Saccharomyces cerevisiae RNA-binding protein SRO9 (SRO9)

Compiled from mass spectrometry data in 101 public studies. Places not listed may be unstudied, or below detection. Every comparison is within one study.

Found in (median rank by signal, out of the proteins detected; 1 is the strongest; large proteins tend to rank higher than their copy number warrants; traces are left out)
• cultured cells [rank 500 of 3000 (85 studies, middle half 380 to 730)]
• colonies [rank 780 of 2500 (1 study)]
• meiotic cells [rank 1700 of 2600 (1 study)]

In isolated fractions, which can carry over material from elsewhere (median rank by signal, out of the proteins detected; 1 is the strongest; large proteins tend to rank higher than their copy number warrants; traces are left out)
• cultured cells, polysome fraction F2 (disomes) [rank 76 of 920 (1 study)]
• cultured cells, 78,000 g pellet [rank 150 of 2800 (1 study)]
• cultured cells, polysome fraction F3 [rank 92 of 840 (1 study)]
• cultured cells, polysome fraction F4 [rank 92 of 810 (1 study)]
• cultured cells, 24,000 g pellet [rank 220 of 3400 (1 study)]
• cultured cells, ribosomes [rank 160 of 1900 (1 study)]
• cultured cells, 1,000 g pellet [rank 240 of 3900 (1 study)]
• cultured cells, heavy polysome fraction F5 [rank 110 of 680 (1 study)]
• cultured cells, monosome fraction F1 [rank 130 of 1000 (1 study)]
• cultured cells, 12,000 g pellet [rank 250 of 3600 (1 study)]
• cultured cells, size-exclusion fraction 6 (high molecular weight) [rank 110 of 580 (1 study)]
• cultured cells, size-exclusion fraction 5 (high molecular weight) [rank 110 of 610 (1 study)]
• cultured cells, 3,000 g pellet [rank 280 of 3900 (1 study)]
• cultured cells, 6,000 g pellet [rank 290 of 4000 (1 study)]
• cultured cells, crude membranes [rank 300 of 3500 (1 study)]
• cultured cells, cytosol [rank 260 of 2600 (1 study)]
• cultured cells, chromatin [rank 350 of 4300 (2 studies, 270 to 430)]
• cultured cells, insoluble fraction [rank 300 of 3000 (2 studies, 240 to 360)]
• cultured cells, soluble fraction [rank 300 of 2700 (3 studies, 270 to 480)]
• cultured cells, nucleus [rank 530 of 3400 (2 studies, 470 to 590)]
• cultured cells, vacuoles [rank 550 of 2100 (1 study)]
• cultured cells, carbonate-washed membranes [rank 680 of 2900 (1 study)]

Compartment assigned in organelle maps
• cytosol [yeast cells]

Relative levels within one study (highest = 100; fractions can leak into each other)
• fractions of cultured cells: crude membranes 100, whole 84, carbonate-washed membranes 50, ER membranes, Rtn1 immunoisolation 19
• fractions of cultured cells: 78,000 g pellet 100, 1,000 g pellet 77, 3,000 g pellet 67, cytosol 54, down to 12,000 g pellet 47

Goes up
• sucrose gradient fractions of formaldehyde-crosslinked cytoplasmic extracts from Saccharomyces cerevisiae BY4741 cells; 10 mM 3-AT (15 min) vs untreated, monosome fraction: 1.6x (n=4)
• Saccharomyces cerevisiae cells; 30 min recovery vs YPE growth, wild type: 1.5x (n=3)
• Saccharomyces cerevisiae cells; 2 h recovery vs YPE growth, wild type: 2.4x (n=3)
• Saccharomyces cerevisiae W303-derived yeast cells; atg13 deletion vs wild type, both under nitrogen starvation: 1.8x (n=3)
• Saccharomyces cerevisiae W303-derived yeast cells; atg13 pho81 double deletion vs wild type, both under nitrogen starvation: 1.9x (n=3)
• mitochondria isolated from Saccharomyces cerevisiae YPH499 cells; 37 °C vs 23 °C in wild type: 1.7x (n=4)

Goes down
• wild-type Saccharomyces cerevisiae cells grown in SCD medium; tunicamycin (4 h) vs untreated: 2.4x (n=4)
• wild-type Saccharomyces cerevisiae cells grown in SCD medium; rpn4 deletion vs wild type, both untreated: 1.6x (n=4)
• wild-type Saccharomyces cerevisiae cells grown in SCD medium; tunicamycin (4 h) vs untreated, in rpn4 deletion cells: 1.8x (n=4)
• soluble fraction of Saccharomyces cerevisiae cultures; 46 °C for 10 min vs 25 °C: 2.7x (n=3)
• soluble fraction of Saccharomyces cerevisiae cultures; 46 °C for 30 min vs 25 °C: 4.3x (n=3)
• Saccharomyces cerevisiae cells grown in synthetic complete glucose medium; ups1Δ vs wild type: 1.6x (n=4)
• Saccharomyces cerevisiae cells; Hsf1 depletion with Msn2/Msn4 deletion vs wild type, at 42 °C for 60 min: 2.3x (n=3)
• diploid SK1 budding yeast cells; 5 h vs 0 h in sporulation medium: 1.8x (n=3)
• diploid SK1 budding yeast cells; 10 h vs 0 h in sporulation medium: 2.6x (n=3)
• Saccharomyces cerevisiae BY4741 cells grown in YPD; 41°C for 4 h vs 25°C, in wild-type: 1.6x (n=3)
• whole-cell homogenate of Saccharomyces cerevisiae (strain SSY122) cells grown in SCD medium; 2 ug/ml tunicamycin (3 h) vs untreated: 1.9x (n=3)
• Saccharomyces cerevisiae cells; ethanol vs glucose as carbon source, wild type: 3.9x (n=4)

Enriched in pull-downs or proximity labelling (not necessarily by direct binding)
• TAP-tag purifications from Saccharomyces cerevisiae cells vs total protein extract of Saccharomyces cerevisiae cells; Dhh1-TAP pull-down vs total extract: 16x (n=3)
• TAP-tag purifications from Saccharomyces cerevisiae cells vs total protein extract of Saccharomyces cerevisiae cells; Lsm1-TAP pull-down vs total extract: 7.2x (n=3)
• TAP-tag purifications from Saccharomyces cerevisiae cells vs total protein extract of Saccharomyces cerevisiae cells; Pab1-TAP pull-down vs total extract: 6.8x (n=3)
• TAP-tag purifications from Saccharomyces cerevisiae cells vs total protein extract of Saccharomyces cerevisiae cells; Pat1-TAP pull-down vs total extract: 11x (n=3)
• anti-Myc pull-downs from Saccharomyces cerevisiae cells; Myc-tagged wild-type Stm1 pull-down vs control pull-down: quantified only in Stm1 WT (n=3)
• anti-Myc pull-downs from Saccharomyces cerevisiae cells; Myc-tagged N-terminal deletion Stm1 pull-down vs control pull-down: quantified only in Stm1 deltaN (n=3)
• streptavidin pull-downs from biotin-labelled Saccharomyces cerevisiae cells treated with rapamycin (200 ng/ml, 30 min); TurboID-V5-Rts3 vs TurboID-V5-Envy: 2.4x (n=3)

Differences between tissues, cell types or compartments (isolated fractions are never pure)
• Saccharomyces cerevisiae cells expressing Elo3 bait grown in SCD complete medium; Elo3-isolated ER membranes vs whole cell lysate: 3.8x lower (n=3)
• Saccharomyces cerevisiae cells expressing Rtn1 bait grown in SCD complete medium; Rtn1-isolated ER membranes vs whole cell lysate: 3.1x lower (n=3)

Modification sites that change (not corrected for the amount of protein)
• S117 phosphorylation (P25567): Saccharomyces cerevisiae wild-type cells grown in synthetic dextrose complete medium; nitrogen starvation vs exponential growth, wild type: 1.6x lower (n=6)
• S160 phosphorylation (P25567): Saccharomyces cerevisiae wild-type cells grown in synthetic dextrose complete medium; nitrogen starvation vs exponential growth, wild type: 1.7x lower (n=6)
• S160 phosphorylation (P25567): Saccharomyces cerevisiae BY4741 cells; starvation vs exponential growth: 6.4x higher (n=2)
• S39 phosphorylation (P25567): Saccharomyces cerevisiae cells grown in synthetic dextrose complete medium; rapamycin for 1 h vs untreated, in npr1 deletion cells: 1.8x higher (n=3)
• S39 phosphorylation (P25567): Saccharomyces cerevisiae wild-type cells grown in synthetic dextrose complete medium; nitrogen starvation vs exponential growth, wild type: 2.3x higher (n=6)
• S40 phosphorylation (P25567): Saccharomyces cerevisiae wild-type cells grown in synthetic dextrose complete medium; nitrogen starvation vs exponential growth, wild type: 2.3x higher (n=6)
• S422 phosphorylation (P25567): Saccharomyces cerevisiae BY4741 cells; starvation vs exponential growth: 2.9x higher (n=2)
• S433 phosphorylation (P25567): Saccharomyces cerevisiae cells grown in SD medium; heat shock vs exponential growth, both untreated: 4.5x higher (n=3)
• S55 phosphorylation (P25567): Saccharomyces cerevisiae cells grown in synthetic dextrose complete medium; rapamycin for 1 h vs untreated, in npr1 deletion cells: 1.8x higher (n=3)
• S55 phosphorylation (P25567): Saccharomyces cerevisiae wild-type cells grown in synthetic dextrose complete medium; nitrogen starvation vs exponential growth, wild type: 2x higher (n=6)
• S90 phosphorylation (P25567): Saccharomyces cerevisiae wild-type cells grown in synthetic dextrose complete medium; nitrogen starvation vs exponential growth, wild type: 1.8x higher (n=6)
• T38 phosphorylation (P25567): Saccharomyces cerevisiae cells grown in synthetic dextrose complete medium; rapamycin for 1 h vs untreated, in npr1 deletion cells: 1.9x higher (n=3)
• T69 phosphorylation (P25567): Saccharomyces cerevisiae cells grown in synthetic dextrose complete medium; rapamycin for 1 h vs untreated, in npr1 deletion cells: 2x higher (n=3)
• T69 phosphorylation (P25567): Saccharomyces cerevisiae wild-type cells grown in synthetic dextrose complete medium; nitrogen starvation vs exponential growth, wild type: 3.7x higher (n=6)
• T88 phosphorylation (P25567): Saccharomyces cerevisiae wild-type cells grown in synthetic dextrose complete medium; nitrogen starvation vs exponential growth, wild type: 2x higher (n=6)
• T92 phosphorylation (P25567): Saccharomyces cerevisiae cells grown in synthetic dextrose complete medium; rapamycin for 1 h vs untreated, in npr1 deletion cells: 1.9x higher (n=3)
• T92 phosphorylation (P25567): Saccharomyces cerevisiae wild-type cells grown in synthetic dextrose complete medium; nitrogen starvation vs exponential growth, wild type: 2.4x higher (n=6)